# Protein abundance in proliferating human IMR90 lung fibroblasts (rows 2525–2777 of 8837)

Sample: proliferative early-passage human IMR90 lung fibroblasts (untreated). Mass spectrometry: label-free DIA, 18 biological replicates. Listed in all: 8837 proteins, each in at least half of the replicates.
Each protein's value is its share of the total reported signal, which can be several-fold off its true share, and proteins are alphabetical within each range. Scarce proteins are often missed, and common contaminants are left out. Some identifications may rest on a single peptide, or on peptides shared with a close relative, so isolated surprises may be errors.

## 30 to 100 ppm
symbol	accession	name
ABLIM3	O94929	Actin-binding LIM protein 3
ACSL1	P33121	Long-chain-fatty-acid--CoA ligase 1
ACTR1B	P42025	Beta-centractin
ADAM10	O14672	Disintegrin and metalloproteinase domain-containing protein 10
AFG3L2	Q9Y4W6	Mitochondrial inner membrane m-AAA protease component AFG3L2
AGPS	O00116	Alkyldihydroxyacetonephosphate synthase, peroxisomal
ALG1	Q9BT22	Chitobiosyldiphosphodolichol beta-mannosyltransferase
AP1S1	P61966	AP-1 complex subunit sigma-1A
ARFGEF1	Q9Y6D6	Brefeldin A-inhibited guanine nucleotide-exchange protein 1
ARHGAP35	Q9NRY4	Rho GTPase-activating protein 35
ARMC1	Q9NVT9	Armadillo repeat-containing protein 1
ARMC9	Q7Z3E5	LisH domain-containing protein ARMC9
ARSB	P15848	Arylsulfatase B
AS3MT	Q9HBK9	Arsenite methyltransferase
ASAH1	Q13510	Acid ceramidase
ATP6V0C	P27449	V-type proton ATPase 16 kDa proteolipid subunit c
BCAR1	P56945	Breast cancer anti-estrogen resistance protein 1
BCL2L13	Q9BXK5	Bcl-2-like protein 13
BICD2	Q8TD16	Protein bicaudal D homolog 2
BUB1B	O60566	Mitotic checkpoint serine/threonine-protein kinase BUB1 beta
CASP3	P42574	Caspase-3
CCDC86	Q9H6F5	Coiled-coil domain-containing protein 86
CCND1	P24385	G1/S-specific cyclin-D1
CCS	O14618	Copper chaperone for superoxide dismutase
CD276	Q5ZPR3	CD276 antigen
CD2BP2	O95400	CD2 antigen cytoplasmic tail-binding protein 2
CDC34	P49427	Ubiquitin-conjugating enzyme E2 R1
CDKN2AIP	Q9NXV6	CDKN2A-interacting protein
CERS5	Q8N5B7	Ceramide synthase 5
CHST14	Q8NCH0	Carbohydrate sulfotransferase 14
CLN3	Q13286	Battenin
CLPTM1L	Q96KA5	Lipid scramblase CLPTM1L
CMBL	Q96DG6	Carboxymethylenebutenolidase homolog
CMIP	Q8IY22	C-Maf-inducing protein
CMTM6	Q9NX76	CKLF-like MARVEL transmembrane domain-containing protein 6
CNOT9	Q92600	CCR4-NOT transcription complex subunit 9
CSNK2A1	P68400	Casein kinase II subunit alpha
DCAF16	Q9NXF7	DDB1- and CUL4-associated factor 16
DCTN6	O00399	Dynactin subunit 6
DCUN1D1	Q96GG9	DCN1-like protein 1
DCXR	Q7Z4W1	L-xylulose reductase
DDX54	Q8TDD1	ATP-dependent RNA helicase DDX54
DHX29	Q7Z478	ATP-dependent RNA helicase DHX29
DHX37	Q8IY37	Probable ATP-dependent RNA helicase DHX37
DIS3L2	Q8IYB7	DIS3-like exonuclease 2
DNAJB6	O75190	DnaJ homolog subfamily B member 6
DOCK10	Q96BY6	Dedicator of cytokinesis protein 10
DR1	Q01658	Protein Dr1
DSP	P15924	Desmoplakin
ECH1	Q13011	Delta(3,5)-Delta(2,4)-dienoyl-CoA isomerase, mitochondrial
EIF2B5	Q13144	Translation initiation factor eIF2B subunit epsilon
EMC2	Q15006	ER membrane protein complex subunit 2
EPG5	Q9HCE0	Ectopic P granules protein 5 homolog
EPN1	Q9Y6I3	Epsin-1
ERAP1	Q9NZ08	Endoplasmic reticulum aminopeptidase 1
EVA1B	Q9NVM1	Protein eva-1 homolog B
EXOSC10	Q01780	Exosome complex component 10
EXOSC7	Q15024	Exosome complex component RRP42
FADD	Q13158	FAS-associated death domain protein
FAF1	Q9UNN5	FAS-associated factor 1
FAM50B	Q9Y247	Protein FAM50B
FARP1	Q9Y4F1	FERM, ARHGEF and pleckstrin domain-containing protein 1
FDXR	P22570	NADPH:adrenodoxin oxidoreductase, mitochondrial
FHIP2A	Q5W0V3	FHF complex subunit HOOK interacting protein 2A
FOCAD	Q5VW36	Focadhesin
GABARAP	O95166	Gamma-aminobutyric acid receptor-associated protein
GAK	O14976	Cyclin-G-associated kinase
GALNT6	Q8NCL4	Polypeptide N-acetylgalactosaminyltransferase 6
GAPVD1	Q14C86	GTPase-activating protein and VPS9 domain-containing protein 1
GGCT	O75223	Gamma-glutamylcyclotransferase
GLB1	P16278	Beta-galactosidase
GNE	Q9Y223	Bifunctional UDP-N-acetylglucosamine 2-epimerase/N-acetylmannosamine kinase
GOSR2	O14653	Golgi SNAP receptor complex member 2
GPR107	Q5VW38	Protein GPR107
GRAMD1C	Q8IYS0	Protein Aster-C
GTF3C5	Q9Y5Q8	General transcription factor 3C polypeptide 5
GTPBP1	O00178	GTP-binding protein 1
GUK1	Q16774	Guanylate kinase
H6PD	O95479	GDH/6PGL endoplasmic bifunctional protein
HACD2	Q6Y1H2	Very-long-chain (3R)-3-hydroxyacyl-CoA dehydratase 2
HAGH	Q16775	Hydroxyacylglutathione hydrolase, mitochondrial
HDHD2	Q9H0R4	Haloacid dehalogenase-like hydrolase domain-containing protein 2
HIP1	O00291	Huntingtin-interacting protein 1
HMGCL	P35914	Hydroxymethylglutaryl-CoA lyase, mitochondrial
HMGN2	P05204	Non-histone chromosomal protein HMG-17
HSPA14	Q0VDF9	Heat shock 70 kDa protein 14
HSPA4L	O95757	Heat shock 70 kDa protein 4L
HSPB11	HSPB11	
IL6ST	P40189	Interleukin-6 receptor subunit beta
IPO8	O15397	Importin-8
ISOC1	Q96CN7	Isochorismatase domain-containing protein 1
ITCH	Q96J02	E3 ubiquitin-protein ligase Itchy homolog
ITGA1	P56199	Integrin alpha-1
ITM2B	Q9Y287	Integral membrane protein 2B
JPT1	Q9UK76	Jupiter microtubule associated homolog 1
KDM1A	O60341	Lysine-specific histone demethylase 1A
KDM2A	Q9Y2K7	Lysine-specific demethylase 2A
KEAP1	Q14145	Kelch-like ECH-associated protein 1
KIAA2013	Q8IYS2	Uncharacterized protein KIAA2013
KIFC1	Q9BW19	Kinesin-like protein KIFC1
KRT7	P08729	Keratin, type II cytoskeletal 7
KTI12	Q96EK9	Protein KTI12 homolog
LAMB2	P55268	Laminin subunit beta-2
LARS2	Q15031	Leucine--tRNA ligase, mitochondrial
LCLAT1	Q6UWP7	Lysocardiolipin acyltransferase 1
LSM6	P62312	U6 snRNA-associated Sm-like protein LSm6
LUC7L3	O95232	Luc7-like protein 3
LUM	P51884	Lumican
LZIC	Q8WZA0	Protein LZIC
MACROH2A2	Q9P0M6	Core histone macro-H2A.2
MAP1S	Q66K74	Microtubule-associated protein 1S
MAP3K20	Q9NYL2	Mitogen-activated protein kinase kinase kinase 20
MAP4K5	Q9Y4K4	Mitogen-activated protein kinase kinase kinase kinase 5
MARK2	Q7KZI7	Serine/threonine-protein kinase MARK2
MB21D2	Q8IYB1	Nucleotidyltransferase MB21D2
MCU	Q8NE86	Calcium uniporter protein, mitochondrial
MMUT	P22033	Methylmalonyl-CoA mutase, mitochondrial
MRPL14	Q6P1L8	Large ribosomal subunit protein uL14m
MRPL20	Q9BYC9	Large ribosomal subunit protein bL20m
MRPL27	Q9P0M9	Large ribosomal subunit protein bL27m
MRPL28	Q13084	Large ribosomal subunit protein bL28m
MRPL45	Q9BRJ2	Large ribosomal subunit protein mL45
MRPL48	Q96GC5	Large ribosomal subunit protein mL48
MRPL55	Q7Z7F7	Large ribosomal subunit protein mL55
MRPS28	Q9Y2Q9	Small ribosomal subunit protein bS1m
MRPS35	P82673	Small ribosomal subunit protein mS35
MT-CO1	P00395	Cytochrome c oxidase subunit 1
MT-ND4	P03905	NADH-ubiquinone oxidoreductase chain 4
MTX1	Q13505	Metaxin-1
MYH14	Q7Z406	Myosin-14
MYL6B	P14649	Myosin light chain 6B
MYO5A	Q9Y4I1	Unconventional myosin-Va
NBAS	A2RRP1	NBAS subunit of NRZ tethering complex
NCCRP1	Q6ZVX7	F-box only protein 50
NCDN	Q9UBB6	Neurochondrin
NDUFA11	Q86Y39	NADH dehydrogenase [ubiquinone] 1 alpha subcomplex subunit 11
NDUFAB1	O14561	Acyl carrier protein, mitochondrial
NDUFAF3	Q9BU61	NADH dehydrogenase [ubiquinone] 1 alpha subcomplex assembly factor 3
NDUFB5	O43674	NADH dehydrogenase [ubiquinone] 1 beta subcomplex subunit 5, mitochondrial
NEK9	Q8TD19	Serine/threonine-protein kinase Nek9
NELFB	Q8WX92	Negative elongation factor B
NEU1	Q99519	Sialidase-1
NMD3	Q96D46	60S ribosomal export protein NMD3
NOL9	Q5SY16	Polynucleotide 5'-hydroxyl-kinase NOL9
NOP53	Q9NZM5	Ribosome biogenesis protein NOP53
NSA2	O95478	Ribosome biogenesis protein NSA2 homolog
NUDT9	Q9BW91	ADP-ribose pyrophosphatase, mitochondrial
NUP37	Q8NFH4	Nucleoporin Nup37
NUP88	Q99567	Nuclear pore complex protein Nup88
NXF1	Q9UBU9	Nuclear RNA export factor 1
OPA1	O60313	Dynamin-like GTPase OPA1, mitochondrial
PAAF1	Q9BRP4	Proteasomal ATPase-associated factor 1
PACS1	Q6VY07	Phosphofurin acidic cluster sorting protein 1
PANX1	Q96RD7	Pannexin-1
PARG	Q86W56	Poly(ADP-ribose) glycohydrolase
PCOLCE	Q15113	Procollagen C-endopeptidase enhancer 1
PDCL	Q13371	Phosducin-like protein
PDS5A	Q29RF7	Sister chromatid cohesion protein PDS5 homolog A
PDS5B	Q9NTI5	Sister chromatid cohesion protein PDS5 homolog B
PHF23	Q9BUL5	PHD finger protein 23
PHIP	Q8WWQ0	PH-interacting protein
PIGK	Q92643	GPI-anchor transamidase
PIN4	Q9Y237	Peptidyl-prolyl cis-trans isomerase NIMA-interacting 4
POLE	Q07864	DNA polymerase epsilon catalytic subunit A
PPFIBP1	Q86W92	Liprin-beta-1
PPIL1	Q9Y3C6	Peptidyl-prolyl cis-trans isomerase-like 1
PPP2CB	P62714	Serine/threonine-protein phosphatase 2A catalytic subunit beta isoform
PPP2R1B	P30154	Serine/threonine-protein phosphatase 2A 65 kDa regulatory subunit A beta isoform
PPP2R3A	Q06190	Serine/threonine-protein phosphatase 2A regulatory subunit B'' subunit alpha
PRNP	PRNP	
PRPF31	Q8WWY3	U4/U6 small nuclear ribonucleoprotein Prp31
PRR11	Q96HE9	Proline-rich protein 11
PSME3IP1	Q9GZU8	PSME3-interacting protein
PSMG2	Q969U7	Proteasome assembly chaperone 2
PUM3	Q15397	Pumilio homolog 3
PUS7	Q96PZ0	Pseudouridylate synthase 7 homolog
QPRT	Q15274	Nicotinate-nucleotide pyrophosphorylase [carboxylating]
QSOX1	O00391	Sulfhydryl oxidase 1
RABEP2	Q9H5N1	Rab GTPase-binding effector protein 2
RABGAP1	Q9Y3P9	Rab GTPase-activating protein 1
RAD50	Q92878	DNA repair protein RAD50
RAE1	P78406	mRNA export factor RAE1
RBM15	Q96T37	RNA-binding protein 15
RBMS2	Q15434	RNA-binding motif, single-stranded-interacting protein 2
RFC3	P40938	Replication factor C subunit 3
RMC1	Q96DM3	Regulator of MON1-CCZ1 complex
RNF181	Q9P0P0	E3 ubiquitin-protein ligase RNF181
RPS6KA3	P51812	Ribosomal protein S6 kinase alpha-3
RRP1	P56182	Ribosomal RNA processing protein 1 homolog A
SART1	O43290	U4/U6.U5 tri-snRNP-associated protein 1
SCAMP4	Q969E2	Secretory carrier-associated membrane protein 4
SCPEP1	Q9HB40	Retinoid-inducible serine carboxypeptidase
SCRIB	SCRIB	
SEPTIN10	Q9P0V9	Septin-10
SERINC3	Q13530	Serine incorporator 3
SERPING1	P05155	Plasma protease C1 inhibitor
SGSH	P51688	N-sulphoglucosamine sulphohydrolase
SKIC3	Q6PGP7	Superkiller complex protein 3
SLC12A4	Q9UP95	Solute carrier family 12 member 4
SLC22A8	Q8TCC7	Organic anion transporter 3
SLC35F6	Q8N357	Solute carrier family 35 member F6
SLC38A7	Q9NVC3	Sodium-coupled neutral amino acid transporter 7
SMAP1	Q8IYB5	Stromal membrane-associated protein 1
SMARCC2	Q8TAQ2	SWI/SNF complex subunit SMARCC2
SNW1	Q13573	SNW domain-containing protein 1
SNX4	O95219	Sorting nexin-4
SNX8	Q9Y5X2	Sorting nexin-8
SPACDR	Q8IZ16	Sperm acrosome developmental regulator
SPAST	Q9UBP0	Spastin
SPCS1	Q9Y6A9	Signal peptidase complex subunit 1
SPOUT1	Q5T280	28S rRNA (uridine-N(3))-methyltransferase
SPPL2A	Q8TCT8	Signal peptide peptidase-like 2A
SRA1	Q9HD15	Steroid receptor RNA activator 1
SRXN1	Q9BYN0	Sulfiredoxin-1
STAT2	P52630	Signal transducer and activator of transcription 2
STAU2	Q9NUL3	Double-stranded RNA-binding protein Staufen homolog 2
STXBP1	P61764	Syntaxin-binding protein 1
SUMO3	P55854	Small ubiquitin-related modifier 3
SYNE2	Q8WXH0	Nesprin-2
TBC1D15	Q8TC07	TBC1 domain family member 15
TBC1D5	Q92609	TBC1 domain family member 5
TBC1D9B	Q66K14	TBC1 domain family member 9B
TBL3	Q12788	Transducin beta-like protein 3
TBRG4	Q969Z0	FAST kinase domain-containing protein 4
TFAM	Q00059	Transcription factor A, mitochondrial
THOC3	Q96J01	THO complex subunit 3
TMBIM6	P55061	Bax inhibitor 1
TOM1L2	Q6ZVM7	TOM1-like protein 2
TOR4A	Q9NXH8	Torsin-4A
TP53BP1	Q12888	TP53-binding protein 1
TPMT	P51580	Thiopurine S-methyltransferase
TRAPPC5	Q8IUR0	Trafficking protein particle complex subunit 5
TRIR	Q9BQ61	Telomerase RNA component interacting RNase
TRMT10C	Q7L0Y3	tRNA methyltransferase 10 homolog C
TRMT6	Q9UJA5	tRNA (adenine(58)-N(1))-methyltransferase non-catalytic subunit TRM6
TST	Q16762	Thiosulfate sulfurtransferase
TUBGCP3	Q96CW5	Gamma-tubulin complex component 3
UAP1L1	Q3KQV9	UDP-N-acetylhexosamine pyrophosphorylase-like protein 1
UBP1	Q9NZI7	Upstream-binding protein 1
UQCRFS1	P47985	Cytochrome b-c1 complex subunit Rieske, mitochondrial
USE1	Q9NZ43	Vesicle transport protein USE1
USP15	Q9Y4E8	Ubiquitin carboxyl-terminal hydrolase 15
UTP14A	Q9BVJ6	U3 small nucleolar RNA-associated protein 14 homolog A
UTP4	Q969X6	U3 small nucleolar RNA-associated protein 4 homolog
VASN	Q6EMK4	Vasorin
VPS13C	Q709C8	Intermembrane lipid transfer protein VPS13C
VRK1	Q99986	Serine/threonine-protein kinase VRK1
VTI1B	Q9UEU0	Vesicle transport through interaction with t-SNAREs homolog 1B
WDFY1	Q8IWB7	WD repeat and FYVE domain-containing protein 1
WDR3	Q9UNX4	WD repeat-containing protein 3
WNK1	Q9H4A3	Serine/threonine-protein kinase WNK1
ZC3H13	Q5T200	Zinc finger CCCH domain-containing protein 13
ZC3H7A	Q8IWR0	Zinc finger CCCH domain-containing protein 7A